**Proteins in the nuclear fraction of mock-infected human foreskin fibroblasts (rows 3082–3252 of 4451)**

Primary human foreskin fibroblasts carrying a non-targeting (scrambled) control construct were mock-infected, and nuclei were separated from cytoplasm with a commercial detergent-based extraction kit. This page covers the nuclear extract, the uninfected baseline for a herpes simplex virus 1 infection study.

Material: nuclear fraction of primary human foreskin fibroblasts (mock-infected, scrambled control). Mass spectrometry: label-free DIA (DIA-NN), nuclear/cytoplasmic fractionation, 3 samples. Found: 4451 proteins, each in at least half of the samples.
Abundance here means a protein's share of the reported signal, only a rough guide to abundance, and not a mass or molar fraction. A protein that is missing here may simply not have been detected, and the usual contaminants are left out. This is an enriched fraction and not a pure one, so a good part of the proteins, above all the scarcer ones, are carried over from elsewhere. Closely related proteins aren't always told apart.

3082. ARF5 – ADP-ribosylation factor 5 [P84085] [9.7 ppm]
3083. AP3D1 – AP-3 complex subunit delta-1 [O14617] [9.7 ppm]
3084. MAP7 – Ensconsin [Q14244] [9.7 ppm]
3085. EPB41 – Protein 4.1 [P11171] [9.7 ppm]
3086. MROH1 – Maestro heat-like repeat-containing protein family member 1 [Q8NDA8] [9.7 ppm]
3087. ICMT – Protein-S-isoprenylcysteine O-methyltransferase [O60725] [9.7 ppm]
3088. PUM2 – Pumilio homolog 2 [Q8TB72] [9.7 ppm]
3089. B9D1 – B9 domain-containing protein 1 [Q9UPM9] [9.7 ppm]
3090. EIF2A – Eukaryotic translation initiation factor 2A [Q9BY44] [9.7 ppm]
3091. HOMER3 – Homer protein homolog 3 [Q9NSC5] [9.7 ppm]
3092. TMED1 – Transmembrane emp24 domain-containing protein 1 [Q13445] [9.7 ppm]
3093. ANKRD11 – Ankyrin repeat domain-containing protein 11 [Q6UB99] [9.7 ppm]
3094. FAM120B – Constitutive coactivator of peroxisome proliferator-activated receptor gamma [Q96EK7] [9.7 ppm]
3095. SMAD3 – Mothers against decapentaplegic homolog 3 [P84022] [9.7 ppm]
3096. UBIAD1 – UbiA prenyltransferase domain-containing protein 1 [Q9Y5Z9] [9.7 ppm]
3097. AFF4 – AF4/FMR2 family member 4 [Q9UHB7] [9.7 ppm]
3098. PTGIS – Prostacyclin synthase [Q16647] [9.7 ppm]
3099. PPP3CA – Protein phosphatase 3 catalytic subunit alpha [Q08209] [9.7 ppm]
3100. FZD2 – Frizzled-2 [Q14332] [9.7 ppm]
3101. MKS1 – Tectonic-like complex member MKS1 [Q9NXB0] [9.7 ppm]
3102. BRD4 – Bromodomain-containing protein 4 [O60885] [9.7 ppm, found in 2 of 3]
3103. TRIM56 – E3 ubiquitin-protein ligase TRIM56 [Q9BRZ2] [9.7 ppm]
3104. PTPN11 – Tyrosine-protein phosphatase non-receptor type 11 [Q06124] [9.6 ppm]
3105. ABCF3 – ATP-binding cassette sub-family F member 3 [Q9NUQ8] [9.6 ppm, found in 2 of 3]
3106. NDUFAF3 – NADH dehydrogenase [ubiquinone] 1 alpha subcomplex assembly factor 3 [Q9BU61] [9.6 ppm]
3107. DHX34 – Probable ATP-dependent RNA helicase DHX34 [Q14147] [9.6 ppm]
3108. SELENOH – Selenoprotein H [Q8IZQ5] [9.6 ppm]
3109. AP3S1 – AP-3 complex subunit sigma-1 [Q92572] [9.6 ppm]
3110. PCNP – PEST proteolytic signal-containing nuclear protein [Q8WW12] [9.6 ppm]
3111. PXDC1 – PX domain-containing protein 1 [Q5TGL8] [9.6 ppm]
3112. PAICS – Bifunctional phosphoribosylaminoimidazole carboxylase/phosphoribosylaminoimidazole succinocarboxamide synthetase [P22234] [9.6 ppm]
3113. MX2 – Interferon-induced GTP-binding protein Mx2 [P20592] [9.6 ppm]
3114. PFKP – ATP-dependent 6-phosphofructokinase, platelet type [Q01813] [9.6 ppm]
3115. ASCC3 – Activating signal cointegrator 1 complex subunit 3 [Q8N3C0] [9.6 ppm]
3116. PIGQ – Phosphatidylinositol N-acetylglucosaminyltransferase subunit Q [Q9BRB3] [9.6 ppm]
3117. PAPSS2 – Bifunctional 3'-phosphoadenosine 5'-phosphosulfate synthase 2 [O95340] [9.5 ppm, found in 2 of 3]
3118. MRPL23 – Large ribosomal subunit protein uL23m [Q16540] [9.5 ppm]
3119. VPS39 – Vam6/Vps39-like protein [Q96JC1] [9.5 ppm]
3120. SUV39H1 – Histone-lysine N-methyltransferase SUV39H1 [O43463] [9.5 ppm]
3121. BCL7B – B-cell CLL/lymphoma 7 protein family member B [Q9BQE9] [9.5 ppm]
3122. ADAM10 – Disintegrin and metalloproteinase domain-containing protein 10 [O14672] [9.4 ppm, found in 2 of 3]
3123. TRIM13 – E3 ubiquitin-protein ligase TRIM13 [O60858] [9.4 ppm]
3124. ZNF768 – Zinc finger protein 768 [Q9H5H4] [9.4 ppm]
3125. PTGES3 – Prostaglandin E synthase 3 [Q15185] [9.4 ppm]
3126. SCAMP3 – Secretory carrier-associated membrane protein 3 [O14828] [9.4 ppm]
3127. USP14 – Ubiquitin carboxyl-terminal hydrolase 14 [P54578] [9.4 ppm]
3128. ZNF516 – Zinc finger protein 516 [Q92618] [9.4 ppm]
3129. CCNT2 – Cyclin-T2 [O60583] [9.4 ppm]
3130. DNM1L – Dynamin-1-like protein [O00429] [9.4 ppm]
3131. MMGT1 – ER membrane protein complex subunit 5 [Q8N4V1] [9.4 ppm]
3132. CIRBP – Cold-inducible RNA-binding protein [Q14011] [9.4 ppm, found in 2 of 3]
3133. GLT8D2 – Glycosyltransferase 8 domain-containing protein 2 [Q9H1C3] [9.3 ppm]
3134. ATP8B2 – Phospholipid-transporting ATPase ID [P98198] [9.3 ppm]
3135. CISD2 – CDGSH iron-sulfur domain-containing protein 2 [Q8N5K1] [9.3 ppm]
3136. WAC – WW domain-containing adapter protein with coiled-coil [Q9BTA9] [9.3 ppm]
3137. TRIM25 – E3 ubiquitin/ISG15 ligase TRIM25 [Q14258] [9.3 ppm]
3138. VPS33A – Vacuolar protein sorting-associated protein 33A [Q96AX1] [9.3 ppm]
3139. ZDHHC18 – Palmitoyltransferase ZDHHC18 [Q9NUE0] [9.3 ppm]
3140. SENP2 – Sentrin-specific protease 2 [Q9HC62] [9.3 ppm]
3141. HEBP1 – Heme-binding protein 1 [Q9NRV9] [9.3 ppm]
3142. STEAP1 – STEAP1 protein [Q9UHE8] [9.3 ppm]
3143. ZNF93 – Zinc finger protein 93 [P35789] [9.3 ppm]
3144. ACBD3 – Golgi resident protein GCP60 [Q9H3P7] [9.3 ppm]
3145. ATP5F1D – ATP synthase F(1) complex subunit delta, mitochondrial [P30049] [9.2 ppm]
3146. MAP1LC3B2/MAP1LC3B – Microtubule-associated protein 1 light chain 3 beta 2 [A6NCE7] [9.2 ppm]
3147. ECI2 – Enoyl-CoA delta isomerase 2 [O75521] [9.2 ppm, found in 2 of 3]
3148. DOCK1 – Dedicator of cytokinesis protein 1 [Q14185] [9.2 ppm]
3149. SRM – Spermidine synthase [P19623] [9.2 ppm]
3150. ZNF593 – Zinc finger protein 593 [O00488] [9.2 ppm]
3151. OSBPL5 – Oxysterol-binding protein-related protein 5 [Q9H0X9] [9.2 ppm]
3152. STARD3NL – STARD3 N-terminal-like protein [O95772] [9.2 ppm]
3153. GABARAPL2 – Gamma-aminobutyric acid receptor-associated protein-like 2 [P60520] [9.2 ppm]
3154. IGF2BP1 – Insulin-like growth factor 2 mRNA-binding protein 1 [Q9NZI8] [9.2 ppm]
3155. ASF1A – Histone chaperone ASF1A [Q9Y294] [9.2 ppm]
3156. S100A8 – Protein S100-A8 [P05109] [9.2 ppm]
3157. IL33 – Interleukin-33 [O95760] [9.2 ppm]
3158. MRPS16 – Small ribosomal subunit protein bS16m [Q9Y3D3] [9.2 ppm]
3159. MFSD12 – Major facilitator superfamily domain-containing protein 12 [Q6NUT3] [9.2 ppm]
3160. HOOK3 – Protein Hook homolog 3 [Q86VS8] [9.2 ppm]
3161. CISD3 – CDGSH iron-sulfur domain-containing protein 3, mitochondrial [P0C7P0] [9.2 ppm]
3162. ATL3 – Atlastin-3 [Q6DD88] [9.2 ppm]
3163. CSNK1G3 – Casein kinase I isoform gamma-3 [Q9Y6M4] [9.2 ppm]
3164. YKT6 – Synaptobrevin homolog YKT6 [O15498] [9.2 ppm]
3165. RAB22A – Ras-related protein Rab-22A [Q9UL26] [9.2 ppm]
3166. CCDC93 – Coiled-coil domain-containing protein 93 [Q567U6] [9.2 ppm]
3167. MDFIC – MyoD family inhibitor domain-containing protein [Q9P1T7] [9.2 ppm]
3168. NOMO1 – BOS complex subunit NOMO1 [Q15155] [9.2 ppm]
3169. LPCAT1 – Lysophosphatidylcholine acyltransferase 1 [Q8NF37] [9.1 ppm]
3170. SBDS – Ribosome maturation protein SBDS [Q9Y3A5] [9.1 ppm]
3171. RSBN1 – Lysine-specific demethylase 9 [Q5VWQ0] [9.1 ppm]
3172. ARID4A – AT-rich interactive domain-containing protein 4A [P29374] [9.1 ppm]
3173. PHF10 – PHD finger protein 10 [Q8WUB8] [9.1 ppm]
3174. ING1 – Inhibitor of growth protein 1 [Q9UK53] [9.1 ppm]
3175. AURKA – Aurora kinase A [O14965] [9.1 ppm]
3176. PDLIM5 – PDZ and LIM domain protein 5 [Q96HC4] [9.1 ppm]
3177. ACAT2 – Acetyl-CoA acetyltransferase, cytosolic [Q9BWD1] [9.1 ppm]
3178. AEN – Apoptosis-enhancing nuclease [Q8WTP8] [9.1 ppm]
3179. YTHDF3 – YTH domain-containing family protein 3 [Q7Z739] [9.1 ppm]
3180. BABAM1 – BRISC and BRCA1-A complex member 1 [Q9NWV8] [9.1 ppm]
3181. ORC2 – Origin recognition complex subunit 2 [Q13416] [9.1 ppm]
3182. TRIM33 – E3 ubiquitin-protein ligase TRIM33 [Q9UPN9] [9.1 ppm]
3183. ORC5 – Origin recognition complex subunit 5 [O43913] [9.1 ppm]
3184. ANAPC10 – Anaphase-promoting complex subunit 10 [Q9UM13] [9.1 ppm]
3185. MYO9A/MYO9B – Unconventional myosin-IXa [B2RTY4] [9.1 ppm]
3186. GEMIN5 – Gem-associated protein 5 [Q8TEQ6] [9 ppm]
3187. CCDC50 – Coiled-coil domain-containing protein 50 [Q8IVM0] [9 ppm]
3188. NFKB1 – Nuclear factor NF-kappa-B p105 subunit [P19838] [9 ppm]
3189. ATP8B1 – Phospholipid-transporting ATPase IC [O43520] [9 ppm]
3190. SPECC1 – Cytospin-B [Q5M775] [9 ppm]
3191. DCLK1 – Serine/threonine-protein kinase DCLK1 [O15075] [9 ppm]
3192. YIF1B – Protein YIF1B [Q5BJH7] [9 ppm]
3193. MAT2A – S-adenosylmethionine synthase isoform type-2 [P31153] [9 ppm]
3194. PCF11 – Pre-mRNA cleavage complex 2 protein Pcf11 [O94913] [9 ppm]
3195. RNF20 – E3 ubiquitin-protein ligase BRE1A [Q5VTR2] [9 ppm]
3196. CLCN6 – H(+)/Cl(-) exchange transporter 6 [P51797] [9 ppm]
3197. TIMM23 – Mitochondrial import inner membrane translocase subunit Tim23 [O14925] [9 ppm]
3198. FAM32A – Protein FAM32A [Q9Y421] [8.9 ppm]
3199. EIF2B3 – Translation initiation factor eIF2B subunit gamma [Q9NR50] [8.9 ppm]
3200. DDX20 – Probable ATP-dependent RNA helicase DDX20 [Q9UHI6] [8.9 ppm]
3201. ZNF143 – Zinc finger protein 143 [P52747] [8.9 ppm]
3202. SUPT7L – STAGA complex 65 subunit gamma [O94864] [8.9 ppm]
3203. MRPL45 – Large ribosomal subunit protein mL45 [Q9BRJ2] [8.9 ppm, found in 2 of 3]
3204. LRWD1 – Leucine-rich repeat and WD repeat-containing protein 1 [Q9UFC0] [8.9 ppm]
3205. SLC35A1 – CMP-sialic acid transporter [P78382] [8.9 ppm]
3206. KDM5B – Lysine-specific demethylase 5B [Q9UGL1] [8.9 ppm]
3207. DAP3 – Small ribosomal subunit protein mS29 [P51398] [8.9 ppm]
3208. SLC2A6 – Solute carrier family 2, facilitated glucose transporter member 6 [Q9UGQ3] [8.9 ppm]
3209. LUC7L2 – Putative RNA-binding protein Luc7-like 2 [Q9Y383] [8.9 ppm]
3210. SNX11 – Sorting nexin-11 [Q9Y5W9] [8.8 ppm, found in 2 of 3]
3211. CTPS1 – CTP synthase 1 [P17812] [8.8 ppm]
3212. ATP5MK – ATP synthase F(0) complex subunit k, mitochondrial [Q96IX5] [8.8 ppm]
3213. SENP7 – Sentrin-specific protease 7 [Q9BQF6] [8.8 ppm]
3214. KIF23 – Kinesin-like protein KIF23 [Q02241] [8.8 ppm]
3215. PRKACA/PRKACB – cAMP-dependent protein kinase catalytic subunit alpha [P17612] [8.8 ppm]
3216. RND3 – Rho-related GTP-binding protein RhoE [P61587] [8.8 ppm]
3217. MTRR – Methionine synthase reductase [Q9UBK8] [8.8 ppm, found in 2 of 3]
3218. LARP1B/LARP1 – La-related protein 1B [Q659C4] [8.8 ppm]
3219. GPX4 – Phospholipid hydroperoxide glutathione peroxidase GPX4 [P36969] [8.8 ppm]
3220. TPRG1L – Tumor protein p63-regulated gene 1-like protein [Q5T0D9] [8.8 ppm]
3221. MAN1A1 – Mannosyl-oligosaccharide 1,2-alpha-mannosidase IA [P33908] [8.8 ppm]
3222. SPRY4 – Protein sprouty homolog 4 [Q9C004] [8.8 ppm]
3223. ESD – S-formylglutathione hydrolase [P10768] [8.7 ppm]
3224. Q6ZSR9 – Uncharacterized protein FLJ45252 [8.7 ppm]
3225. DIP2B – Disco-interacting protein 2 homolog B [Q9P265] [8.7 ppm]
3226. SNX5 – Sorting nexin-5 [Q9Y5X3] [8.7 ppm]
3227. OAT – Ornithine aminotransferase, mitochondrial [P04181] [8.7 ppm]
3228. PRKRA – Interferon-inducible double-stranded RNA-dependent protein kinase activator A [O75569] [8.7 ppm]
3229. BTF3 – Transcription factor BTF3 [P20290] [8.7 ppm]
3230. LANCL1 – Glutathione S-transferase LANCL1 [O43813] [8.7 ppm]
3231. ERGIC1 – Endoplasmic reticulum-Golgi intermediate compartment protein 1 [Q969X5] [8.7 ppm]
3232. MED30 – Mediator of RNA polymerase II transcription subunit 30 [Q96HR3] [8.7 ppm]
3233. LMCD1 – LIM and cysteine-rich domains protein 1 [Q9NZU5] [8.7 ppm]
3234. EPS15 – Epidermal growth factor receptor substrate 15 [P42566] [8.7 ppm]
3235. PODXL – Podocalyxin [O00592] [8.7 ppm]
3236. EHBP1L1 – EH domain-binding protein 1-like protein 1 [Q8N3D4] [8.7 ppm]
3237. RAB32 – Ras-related protein Rab-32 [Q13637] [8.7 ppm]
3238. ACP2 – Lysosomal acid phosphatase [P11117] [8.6 ppm]
3239. FECH – Ferrochelatase, mitochondrial [P22830] [8.6 ppm, found in 2 of 3]
3240. HMGCS1 – Hydroxymethylglutaryl-CoA synthase, cytoplasmic [Q01581] [8.6 ppm]
3241. PRRC2A – Protein PRRC2A [P48634] [8.6 ppm]
3242. NCS1 – Neuronal calcium sensor 1 [P62166] [8.6 ppm]
3243. ZNF629 – Zinc finger protein 629 [Q9UEG4] [8.6 ppm]
3244. AXL – Tyrosine-protein kinase receptor UFO [P30530] [8.6 ppm]
3245. NSFL1C – NSFL1 cofactor p47 [Q9UNZ2] [8.6 ppm]
3246. SELENON – Selenoprotein N [Q9NZV5] [8.6 ppm]
3247. PEX2 – Peroxisome biogenesis factor 2 [P28328] [8.6 ppm]
3248. ALDH7A1 – Alpha-aminoadipic semialdehyde dehydrogenase [P49419] [8.6 ppm]
3249. NKAPD1 – Uncharacterized protein NKAPD1 [Q6ZUT1] [8.6 ppm]
3250. PYGL – Glycogen phosphorylase, liver form [P06737] [8.6 ppm]
3251. AKR7A2 – Aflatoxin B1 aldehyde reductase member 2 [O43488] [8.6 ppm]
3252. AHSA1 – Activator of 90 kDa heat shock protein ATPase homolog 1 [O95433] [8.6 ppm, found in 2 of 3]